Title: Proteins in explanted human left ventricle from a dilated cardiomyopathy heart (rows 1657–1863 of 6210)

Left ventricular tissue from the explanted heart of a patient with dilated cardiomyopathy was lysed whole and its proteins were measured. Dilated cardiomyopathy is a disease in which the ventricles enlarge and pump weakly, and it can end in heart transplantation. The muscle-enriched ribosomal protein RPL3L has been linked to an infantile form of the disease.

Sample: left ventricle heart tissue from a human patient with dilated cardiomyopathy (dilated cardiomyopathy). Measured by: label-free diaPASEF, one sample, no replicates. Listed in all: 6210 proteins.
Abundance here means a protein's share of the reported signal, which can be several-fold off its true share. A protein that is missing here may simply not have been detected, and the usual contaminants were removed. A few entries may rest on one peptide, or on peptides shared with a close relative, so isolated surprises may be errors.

Integrin alpha-1 (ITGA1) [P56199]: 93 ppm; Synaptopodin-2 (SYNPO2) [Q9UMS6]: 93 ppm; Katanin p60 ATPase-containing subunit A-like 2 (KATNAL2) [Q8IYT4]: 93 ppm; Transmembrane emp24 domain-containing protein 4 (TMED4/TMED9) [Q7Z7H5]: 93 ppm; Small ribosomal subunit protein mS22 (MRPS22) [P82650]: 93 ppm; Protein S100-A16 (S100A16) [Q96FQ6]: 93 ppm; ADP-ribosylation factor 6 (ARF6) [P62330]: 93 ppm; cAMP-dependent protein kinase type II-beta regulatory subunit (PRKAR2B) [P31323]: 93 ppm; Serine/threonine-protein phosphatase 2A 56 kDa regulatory subunit gamma isoform (PPP2R5C) [Q13362]: 93 ppm; Golgin subfamily B member 1 (GOLGB1) [Q14789]: 93 ppm; Afadin (AFDN) [P55196]: 93 ppm; Mitochondrial disaggregase (CLPB) [Q9H078]: 93 ppm; Charged multivesicular body protein 4b (CHMP4B) [Q9H444]: 93 ppm; ADP-ribosylation factor 4 (ARF4/ARF5) [P18085]: 92 ppm; HLA class I histocompatibility antigen, C alpha chain (HLA-C) [P10321]: 92 ppm; Huntingtin-interacting protein 1 (HIP1) [O00291]: 92 ppm; Tubulin polymerization-promoting protein family member 3 (TPPP3) [Q9BW30]: 92 ppm; Protein canopy homolog 2 (CNPY2) [Q9Y2B0]: 92 ppm.
GMP synthase [glutamine-hydrolyzing] (GMPS) [P49915]: 92 ppm; Serine protease HTRA2, mitochondrial (HTRA2) [O43464]: 92 ppm; Uncharacterized protein C6orf136 (C6orf136) [Q5SQH8]: 92 ppm; Guanine nucleotide-binding protein G(q) subunit alpha (GNAQ) [P50148]: 92 ppm; Alpha-parvin (PARVA) [Q9NVD7]: 92 ppm; A-kinase anchor protein SPHKAP (SPHKAP) [Q2M3C7]: 92 ppm; MOB kinase activator 1B (MOB1B/MOB1A) [Q7L9L4]: 92 ppm; Eukaryotic translation initiation factor 3 subunit M (EIF3M) [Q7L2H7]: 92 ppm; Enolase-phosphatase E1 (ENOPH1) [Q9UHY7]: 92 ppm; Ribosomal protein eS27-like (RPS27L) [Q71UM5]: 92 ppm; 2',3'-cyclic-nucleotide 3'-phosphodiesterase (CNP) [P09543]: 92 ppm; Hepatoma-derived growth factor-related protein 2 (HDGFL2) [Q7Z4V5]: 92 ppm; Serine/threonine-protein phosphatase 2A 55 kDa regulatory subunit B alpha isoform (PPP2R2A) [P63151]: 92 ppm; Glycogen synthase kinase-3 beta (GSK3B) [P49841]: 92 ppm; Perilipin-4 (PLIN4) [Q96Q06]: 92 ppm; Mitochondrial antiviral-signaling protein (MAVS) [Q7Z434]: 92 ppm; Rab GTPase-activating protein 1-like (RABGAP1L) [Q5R372]: 92 ppm; Eukaryotic translation initiation factor 3 subunit K (EIF3K) [Q9UBQ5]: 92 ppm.
Bombesin receptor-activated protein C6orf89 (C6orf89) [Q6UWU4]: 91 ppm; Apoptosis regulator BAX (BAX) [Q07812]: 91 ppm; Ras-related protein Rab-4A (RAB4A) [P20338]: 91 ppm; Reticulocalbin-1 (RCN1) [Q15293]: 91 ppm; Glutamyl aminopeptidase (ENPEP) [Q07075]: 91 ppm; Adenosine 5'-monophosphoramidase HINT2 (HINT2) [Q9BX68]: 91 ppm; Obscurin-like protein 1 (OBSL1) [O75147]: 91 ppm; Replication protein A 14 kDa subunit (RPA3) [P35244]: 90 ppm; N-acetylmuramoyl-L-alanine amidase (PGLYRP2) [Q96PD5]: 90 ppm; Protein FAM184A (FAM184A) [Q8NB25]: 90 ppm; BOS complex subunit NOMO1 (NOMO1) [Q15155]: 90 ppm; Epsilon-sarcoglycan (SGCE) [O43556]: 90 ppm; STE20-like serine/threonine-protein kinase (SLK) [Q9H2G2]: 90 ppm; Isoamyl acetate-hydrolyzing esterase 1 homolog (IAH1) [Q2TAA2]: 90 ppm; Small ribosomal subunit protein uS17m (MRPS17) [Q9Y2R5]: 90 ppm; Coiled-coil-helix-coiled-coil-helix domain-containing protein 7 (CHCHD7) [Q9BUK0]: 90 ppm; Mth938 domain-containing protein (AAMDC) [Q9H7C9]: 90 ppm; AH receptor-interacting protein (AIP) [O00170]: 90 ppm.
Protein kinase C and casein kinase substrate in neurons protein 2 (PACSIN2) [Q9UNF0]: 90 ppm; ATP-dependent RNA helicase SUPV3L1, mitochondrial (SUPV3L1) [Q8IYB8]: 90 ppm; NAD-dependent protein deacylase sirtuin-5, mitochondrial (SIRT5) [Q9NXA8]: 90 ppm; Olfactomedin-like protein 1 (OLFML1) [Q6UWY5]: 90 ppm; Sorbitol dehydrogenase (SORD) [Q00796]: 90 ppm; Phosphorylase b kinase regulatory subunit beta (PHKB) [Q93100]: 90 ppm; Guanine nucleotide-binding protein G(I)/G(S)/G(O) subunit gamma-2 (GNG2) [P59768]: 90 ppm; Nondiscriminating glutamyl-tRNA synthetase EARS2, mitochondrial (EARS2) [Q5JPH6]: 90 ppm; Small ribosomal subunit protein bS16m (MRPS16) [Q9Y3D3]: 89 ppm; BAG family molecular chaperone regulator 2 (BAG2) [O95816]: 89 ppm; Cullin-associated NEDD8-dissociated protein 2 (CAND2) [O75155]: 89 ppm; Eukaryotic translation initiation factor 3 subunit L (EIF3L) [Q9Y262]: 89 ppm; Large ribosomal subunit protein uL11m (MRPL11) [Q9Y3B7]: 89 ppm; Ubiquitin carboxyl-terminal hydrolase 9X (USP9X) [Q93008]: 89 ppm; Mitochondrial import inner membrane translocase subunit Tim17-B (TIMM17B) [O60830]: 89 ppm; NIF3-like protein 1 (NIF3L1) [Q9GZT8]: 89 ppm; Protein BRICK1 (BRK1) [Q8WUW1]: 89 ppm; Proteasome inhibitor PI31 subunit (PSMF1) [Q92530]: 89 ppm.
Immunoglobulin kappa variable 3D-11 (IGKV3D-11/IGKV3-11) [A0A0A0MRZ8]: 89 ppm; Large ribosomal subunit protein eL31 (RPL31) [P62899]: 89 ppm; Band 3 anion transport protein (SLC4A1) [P02730]: 89 ppm; Polymerase delta-interacting protein 2 (POLDIP2) [Q9Y2S7]: 88 ppm; von Willebrand factor A domain-containing protein 8 (VWA8) [A3KMH1]: 88 ppm; Vesicle-fusing ATPase (NSF) [P46459]: 88 ppm; Smoothelin (SMTN) [P53814]: 88 ppm; GDP-fucose protein O-fucosyltransferase 1 (POFUT1) [Q9H488]: 88 ppm; Endoplasmic reticulum-Golgi intermediate compartment protein 1 (ERGIC1) [Q969X5]: 88 ppm; Glutamine synthetase (GLUL) [P15104]: 88 ppm; ADP-ribosyl cyclase/cyclic ADP-ribose hydrolase 2 (BST1) [Q10588]: 88 ppm; ATP-dependent RNA helicase DDX19A (DDX19A/DDX19B) [Q9NUU7]: 88 ppm; Sorting nexin-9 (SNX9) [Q9Y5X1]: 88 ppm; Vacuolar protein-sorting-associated protein 36 (VPS36) [Q86VN1]: 88 ppm; Acyl-CoA synthetase short-chain family member 3, mitochondrial (ACSS3) [Q9H6R3]: 88 ppm; Plexin domain-containing protein 2 (PLXDC2) [Q6UX71]: 88 ppm; Proteasome subunit beta type-5 (PSMB5) [P28074]: 88 ppm; Lactotransferrin (LTF) [P02788]: 88 ppm.
Proteasome subunit alpha type-2 (PSMA2) [P25787]: 88 ppm; Protein transport protein Sec31A (SEC31A) [O94979]: 87 ppm; Mitochondrial pyruvate carrier 1 (MPC1) [Q9Y5U8]: 87 ppm; Calcyclin-binding protein (CACYBP) [Q9HB71]: 87 ppm; Protein transport protein Sec61 subunit gamma (SEC61G) [P60059]: 87 ppm; ATPase family AAA domain-containing protein 3A (ATAD3A) [Q9NVI7]: 87 ppm; Carbonic anhydrase 2 (CA2) [P00918]: 87 ppm; m-AAA protease-interacting protein 1, mitochondrial (MAIP1) [Q8WWC4]: 87 ppm; DnaJ homolog subfamily C member 11 (DNAJC11) [Q9NVH1]: 87 ppm; Coatomer subunit delta (ARCN1) [P48444]: 87 ppm; Adenosine 5'-monophosphoramidase HINT1 (HINT1) [P49773]: 87 ppm; Sterol carrier protein 2 (SCP2) [P22307]: 87 ppm; Endoribonuclease LACTB2 (LACTB2) [Q53H82]: 87 ppm; Lysosome-associated membrane glycoprotein 2 (LAMP2) [P13473]: 87 ppm; Spermatogenesis-associated protein 20 (SPATA20) [Q8TB22]: 87 ppm; E3 ubiquitin-protein ligase UBR4 (UBR4) [Q5T4S7]: 87 ppm; V-type proton ATPase subunit B, brain isoform (ATP6V1B2) [P21281]: 87 ppm; Septin-10 (SEPTIN10) [Q9P0V9]: 87 ppm.
S-adenosylmethionine synthase isoform type-2 (MAT2A) [P31153]: 87 ppm; Twinfilin-1 (TWF1/TWF2) [Q12792]: 86 ppm; Inositol-3-phosphate synthase 1 (ISYNA1) [Q9NPH2]: 86 ppm; Beta-2-glycoprotein 1 (APOH) [P02749]: 86 ppm; Adrenodoxin, mitochondrial (FDX1) [P10109]: 86 ppm; Platelet endothelial cell adhesion molecule (PECAM1) [P16284]: 86 ppm; Tubulin-folding cofactor B (TBCB) [Q99426]: 86 ppm; Cullin-7 (CUL7) [Q14999]: 86 ppm; Sushi domain-containing protein 2 (SUSD2) [Q9UGT4]: 86 ppm; Ubiquitin carboxyl-terminal hydrolase 28 (USP28) [Q96RU2]: 86 ppm; Striated muscle preferentially expressed protein kinase (SPEG) [Q15772]: 86 ppm; Protein Mdm4 (MDM4) [O15151]: 85 ppm; Ubiquitin-conjugating enzyme E2 variant 2 (UBE2V2) [Q15819]: 85 ppm; Hepatoma-derived growth factor (HDGF) [P51858]: 85 ppm; Nuclear factor 1 B-type (NFIB) [O00712]: 85 ppm; Signal recognition particle 9 kDa protein (SRP9) [P49458]: 85 ppm; DnaJ homolog subfamily B member 6 (DNAJB6) [O75190]: 85 ppm; Prothrombin (F2) [P00734]: 85 ppm.
Tyrosine--tRNA ligase, cytoplasmic (YARS1) [P54577]: 85 ppm; TIR domain-containing adapter molecule 2 (TICAM2/TMED7) [Q86XR7]: 85 ppm; Large ribosomal subunit protein mL40 (MRPL40) [Q9NQ50]: 85 ppm; Eukaryotic translation initiation factor 3 subunit G (EIF3G) [O75821]: 85 ppm; Small ribosomal subunit protein uS11m (MRPS11) [P82912]: 85 ppm; Fatty acid CoA ligase Acsl3 (ACSL3) [O95573]: 85 ppm; Coatomer subunit gamma-1 (COPG1) [Q9Y678]: 85 ppm; [Pyruvate dehydrogenase (acetyl-transferring)] kinase isozyme 3, mitochondrial (PDK3) [Q15120]: 85 ppm; 5'-AMP-activated protein kinase subunit beta-1 (PRKAB1) [Q9Y478]: 85 ppm; Small ribosomal subunit protein mS29 (DAP3) [P51398]: 84 ppm; Cytochrome c oxidase copper chaperone (COX17) [Q14061]: 84 ppm; PDZ and LIM domain protein 7 (PDLIM7) [Q9NR12]: 84 ppm; Golgi-associated plant pathogenesis-related protein 1 (GLIPR2) [Q9H4G4]: 84 ppm; Homeodomain-interacting protein kinase 2 (HIPK2) [Q9H2X6]: 84 ppm; Peptidyl-prolyl cis-trans isomerase FKBP4 (FKBP4) [Q02790]: 84 ppm; Eukaryotic translation initiation factor 3 subunit H (EIF3H) [O15372]: 84 ppm; Solute carrier family 41 member 3 (SLC41A3) [Q96GZ6]: 84 ppm; Glycerol-3-phosphate dehydrogenase, mitochondrial (GPD2) [P43304]: 84 ppm.
Myocardial zonula adherens protein (MYZAP) [P0CAP1]: 84 ppm; Complement factor I (CFI) [P05156]: 84 ppm; Protein MIX23 (MIX23) [Q4VC31]: 84 ppm; Programmed cell death protein 6 (PDCD6) [O75340]: 84 ppm; Small muscular protein (SMPX) [Q9UHP9]: 84 ppm; Tricarboxylate transport protein, mitochondrial (SLC25A1) [P53007]: 84 ppm; Afamin (AFM) [P43652]: 84 ppm; Secernin-1 (SCRN1) [Q12765]: 84 ppm; MAP kinase-activated protein kinase 2 (MAPKAPK2) [P49137]: 83 ppm; 1,5-anhydro-D-fructose reductase (AKR1E2) [Q96JD6]: 83 ppm; AP-1 complex subunit mu-1 (AP1M1) [Q9BXS5]: 83 ppm; Peptidyl-prolyl cis-trans isomerase FKBP1A (FKBP1A) [P62942]: 83 ppm; AP-2 complex subunit alpha-2 (AP2A2/AP2A1) [O94973]: 83 ppm; Polyribonucleotide nucleotidyltransferase 1, mitochondrial (PNPT1) [Q8TCS8]: 83 ppm; NFU1 iron-sulfur cluster scaffold homolog, mitochondrial (NFU1) [Q9UMS0]: 83 ppm; Chromobox protein homolog 1 (CBX1/CBX3) [P83916]: 83 ppm; Costars family protein ABRACL (ABRACL) [Q9P1F3]: 83 ppm; Mitochondrial import receptor subunit TOM40 homolog (TOMM40) [O96008]: 82 ppm.
Glypican-1 (GPC1) [P35052]: 82 ppm; Dystonin (DST) [Q03001]: 82 ppm; HCLS1-associated protein X-1 (HAX1) [O00165]: 82 ppm; Acylphosphatase-1 (ACYP1) [P07311]: 82 ppm; Charged multivesicular body protein 3 (CHMP3) [Q9Y3E7]: 82 ppm; Small ribosomal subunit protein mS25 (MRPS25) [P82663]: 82 ppm; Eukaryotic translation initiation factor 1A, Y-chromosomal (EIF1AY/EIF1AX) [O14602]: 82 ppm; RNA-binding protein RO60 (RO60) [P10155]: 82 ppm; Transmembrane protein 143 (TMEM143) [Q96AN5]: 82 ppm; Transmembrane protein 245 (TMEM245) [Q9H330]: 82 ppm; DNA repair nuclease/redox regulator APEX1 (APEX1) [P27695]: 82 ppm; Peripherin (PRPH) [P41219]: 82 ppm; Protein LZIC (LZIC) [Q8WZA0]: 82 ppm; Solute carrier family 25 member 44 (SLC25A44) [Q96H78]: 82 ppm; Kallistatin (SERPINA4) [P29622]: 82 ppm; 5'(3')-deoxyribonucleotidase, cytosolic type (NT5C) [Q8TCD5]: 81 ppm; Transcriptional repressor p66-alpha (GATAD2A) [Q86YP4]: 81 ppm; Caprin-1 (CAPRIN1) [Q14444]: 81 ppm.
[Pyruvate dehydrogenase (acetyl-transferring)] kinase isozyme 4, mitochondrial (PDK4) [Q16654]: 81 ppm; Small ribosomal subunit protein mS23 (MRPS23) [Q9Y3D9]: 81 ppm; Peptidyl-prolyl cis-trans isomerase FKBP2 (FKBP2) [P26885]: 81 ppm; Calponin-3 (CNN3) [Q15417]: 81 ppm; ATP-binding cassette sub-family D member 3 (ABCD3) [P28288]: 81 ppm; Peptidyl-prolyl cis-trans isomerase FKBP8 (FKBP8) [Q14318]: 81 ppm; Developmentally-regulated GTP-binding protein 1 (DRG1) [Q9Y295]: 81 ppm; Thioredoxin-related transmembrane protein 2 (TMX2) [Q9Y320]: 81 ppm; Apolipoprotein D (APOD) [P05090]: 81 ppm; Small ribosomal subunit protein RACK1 (RACK1) [P63244]: 81 ppm; Vesicle-associated membrane protein 3 (VAMP3) [Q15836]: 81 ppm; Palmitoyl-protein thioesterase 1 (PPT1) [P50897]: 81 ppm; tRNA methyltransferase 10 homolog C (TRMT10C) [Q7L0Y3]: 81 ppm; Deoxynucleoside triphosphate triphosphohydrolase SAMHD1 (SAMHD1) [Q9Y3Z3]: 81 ppm; Beta-hexosaminidase subunit beta (HEXB) [P07686]: 80 ppm; NEDD8-activating enzyme E1 regulatory subunit (NAE1) [Q13564]: 80 ppm; Serine/threonine-protein phosphatase PP1-alpha catalytic subunit (PPP1CA) [P62136]: 80 ppm; Phospholipase A-2-activating protein (PLAA) [Q9Y263]: 80 ppm.
Transcription factor BTF3 (BTF3) [P20290]: 80 ppm; (3R)-3-hydroxyacyl-CoA dehydrogenase (HSD17B8) [Q92506]: 80 ppm; Ribosomal protein uL3-like (RPL3L) [Q92901]: 80 ppm; Calmodulin-1 (CALM1/CALM2/CALM3) [P0DP23]: 80 ppm; Serine/threonine-protein kinase 26 (STK26/STK24) [Q9P289]: 80 ppm; Coatomer subunit zeta-1 (COPZ1) [P61923]: 80 ppm; GTPase KRas (KRAS) [P01116]: 80 ppm; Phosphatidylinositol transfer protein alpha isoform (PITPNA) [Q00169]: 80 ppm; Paralemmin-1 (PALM) [O75781]: 80 ppm.